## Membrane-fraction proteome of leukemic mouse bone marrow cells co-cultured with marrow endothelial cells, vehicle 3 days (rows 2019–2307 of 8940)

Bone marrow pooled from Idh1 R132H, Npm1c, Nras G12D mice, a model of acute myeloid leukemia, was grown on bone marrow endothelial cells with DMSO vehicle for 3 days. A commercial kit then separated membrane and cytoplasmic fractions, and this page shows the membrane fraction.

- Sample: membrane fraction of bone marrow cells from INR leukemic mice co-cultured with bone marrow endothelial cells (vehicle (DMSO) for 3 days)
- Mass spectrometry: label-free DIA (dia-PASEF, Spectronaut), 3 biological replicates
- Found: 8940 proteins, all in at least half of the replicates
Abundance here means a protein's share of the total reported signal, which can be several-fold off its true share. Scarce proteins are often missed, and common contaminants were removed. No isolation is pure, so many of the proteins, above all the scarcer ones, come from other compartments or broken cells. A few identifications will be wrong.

Rank	Gene	Abundance (ppm)
2019	Uqcrb	88
2020	Ykt6	88
2021	Mtco1	88
2022	Zfpl1	88
2023	Stat5a	88
2024	Cd34	88
2025	Lmf1	88
2026	Man1b1	88
2027	Ap1m2	88
2028	Tmbim6	88
2029	Atrip	88
2030	Sf3a3	88
2031	Ap3b1	87
2032	Pds5b	87
2033	Coq4	87
2034	Nup107	87
2035	Ppp2r1b	87
2036	Lamtor1	87
2037	Rab24	87
2038	Gtpbp6	87
2039	Psmg1	87
2040	Nmral1	87
2041	Vps52	87
2042	Cyb5a	86
2043	Exosc8	86
2044	Tnfaip8l2	86
2045	Tmem41b	86
2046	Acaca	86
2047	Fam3a	86
2048	Itm2c	86
2049	Sephs1	86
2050	Stim2	86
2051	Eif3k	86
2052	Adk	86
2053	Ptdss1	86
2054	Entpd4	86
2055	Pygl	86
2056	Rbm3	86
2057	Vps36	86
2058	Blvra	85
2059	FAM120A	85
2060	Nudt19	85
2061	Prps2	85
2062	Scfd2	85
2063	Mrps31	85
2064	Tmem256	85
2065	Arhgef7	85
2066	Prpf4	85
2067	Ano6	85
2068	Cog5	85
2069	Rpl28	85
2070	Nek6	85
2071	Cab39	85
2072	Nap1l1	84
2073	Pnpla6	84
2074	Ly86	84
2075	Sarnp	84
2076	Swap70	84
2077	Lipa	84
2078	Dnajc9	84
2079	Nup43	84
2080	Gspt1	84
2081	Pgp	84
2082	Plcg2	84
2083	Tmem126a	84
2084	Ap1s1	84
2085	Bcs1l	84
2086	Mrto4	84
2087	Rnpep	84
2088	Ncbp1	84
2089	Nudcd2	84
2090	Cdk2	83
2091	Ndufa2	83
2092	Grn	83
2093	Sh3glb2	83
2094	Armcx3	83
2095	Erbin	83
2096	Luc7l2	83
2097	Xpnpep3	83
2098	Rif1	83
2099	Casp1	83
2100	Ppp1cb	83
2101	Wdr43	83
2102	H2-Ab1	83
2103	Abi1	83
2104	Cwc22	83
2105	Tsc22d2	82
2106	Tmem177	82
2107	Cab39l	82
2108	Cul2	82
2109	Dync1i2	82
2110	Smap2	82
2111	Rexo2	82
2112	Vldlr	82
2113	Mrpl4	82
2114	Adck1	82
2115	Mrpl46	82
2116	Pcf11	82
2117	Pdlim2	82
2118	Irag2	81
2119	Pi4ka	81
2120	Smu1	81
2121	G3bp2	81
2122	App	81
2123	Nup214	81
2124	Tex2	81
2125	Hars2	81
2126	Sco2	81
2127	Pelp1	81
2128	Dek	81
2129	Ptpre	81
2130	Mtx2	81
2131	Ccny	81
2132	Tjp1	81
2133	Pc	81
2134	Trappc12	81
2135	Ndc1	81
2136	Capn2	81
2137	Syk	81
2138	Twf1	81
2139	Agpat1	81
2140	Pacsin2	81
2141	Rbbp8	81
2142	Frg1	81
2143	Rpp30	81
2144	Eif2a	81
2145	Tspo	81
2146	H2-T23	81
2147	Card19	81
2148	Rbm8a	80
2149	Slc38a1	80
2150	Sin3a	80
2151	Ern1	80
2152	Mrps15	80
2153	Stk24	80
2154	Ythdf3	80
2155	Atp6v0c	80
2156	Atpaf2	80
2157	Pomgnt2	80
2158	Calm1/Calm2/Calm3	80
2159	Hax1	80
2160	S100a6	80
2161	Gclm	80
2162	Eif2s2	80
2163	Mrpl50	80
2164	Bckdk	80
2165	Hp1bp3	80
2166	Arl2	80
2167	Syne3	80
2168	Arfgap2	80
2169	Poglut2	80
2170	Ikzf1	80
2171	Exoc8	80
2172	Jak2	80
2173	Atrx	80
2174	Sec23ip	79
2175	Nup188	79
2176	Dnajb12	79
2177	Slc27a4	79
2178	Stxbp3	79
2179	Trappc3	79
2180	Lman2l	79
2181	Gltp	79
2182	Ptcd2	79
2183	Pip4k2a	79
2184	Cybb	79
2185	Commd2	79
2186	Ppp1r18	79
2187	Stard3nl	79
2188	Gon4l	79
2189	Itga4	79
2190	Q8WUR0	79
2191	Copz1	79
2192	Agpat3	79
2193	Npat	78
2194	Foxred1	78
2195	Oxsr1	78
2196	Adi1	78
2197	Unc119b	78
2198	Strn4	78
2199	Mrpl47	78
2200	Ercc3	78
2201	Rdh14	78
2202	Ctps1	78
2203	Thoc1	78
2204	Bnip3	78
2205	Agpat2	78
2206	Myo18a	78
2207	Tars1	78
2208	Gfus	78
2209	Rab4a	78
2210	Xxylt1	78
2211	Pdzd8	78
2212	Ctr9	78
2213	Gcat	78
2214	Chchd6	78
2215	Slc49a4	78
2216	Eny2	78
2217	Kalrn	77
2218	Exosc2	77
2219	Tbc1d8b	77
2220	Nop2	77
2221	Ist1	77
2222	Vamp2	77
2223	Cnot9	77
2224	Ada	77
2225	Arfrp1	77
2226	Drap1	77
2227	Hip1	77
2228	Wdr18	77
2229	Wdr12	77
2230	Flii	77
2231	Sec61g	77
2232	Itpa	77
2233	Tspan9	77
2234	Vps35l	76
2235	Cux1	76
2236	Stat1	76
2237	Mta3	76
2238	Mcat	76
2239	Vps53	76
2240	Lars1	76
2241	Sdf2	76
2242	Bckdha	76
2243	Usf1	76
2244	Pold1	76
2245	Edem3	76
2246	Ergic3	76
2247	Safb	76
2248	Ugp2	76
2249	Pgrmc1	76
2250	Lyar	76
2251	Psmd9	76
2252	Usp9x	75
2253	Wapl	75
2254	Ndufb4	75
2255	Ifngr1	75
2256	Zdhhc20	75
2257	Inf2	75
2258	Osbpl9	75
2259	Cav2	75
2260	Stx6	75
2261	Ctps2	75
2262	Golga4	75
2263	Gstz1	75
2264	Tmem120a	75
2265	Adgre5	75
2266	Nop53	75
2267	Morc3	75
2268	Prpf38b	75
2269	Piezo1	75
2270	Pi15	75
2271	Rbx1	74
2272	Napg	74
2273	Cpsf1	74
2274	Pip4p2	74
2275	Hmgcr	74
2276	Chmp6	74
2277	Col4a1	74
2278	Hat1	74
2279	Mrps30	74
2280	Icam1	74
2281	Abhd4	74
2282	Fcgr2	74
2283	Fam98b	74
2284	Dsn1	74
2285	Rps6ka1	74
2286	Seh1l	74
2287	H2-Q8	74
2288	Ubtf	74
2289	Vps4b	74
2290	Cfp	73
2291	Ikbip	73
2292	Mrps24	73
2293	Fkbp5	73
2294	Saraf	73
2295	Ugdh	73
2296	Map1s	73
2297	Hras	73
2298	Sf3b6	73
2299	Lrrc40	73
2300	Kpna6	73
2301	Dcaf8	73
2302	Dpp3	73
2303	Dcaf7	73
2304	Inpp5k	73
2305	FRRS1	73
2306	Arsa	73
2307	Dnajc1	73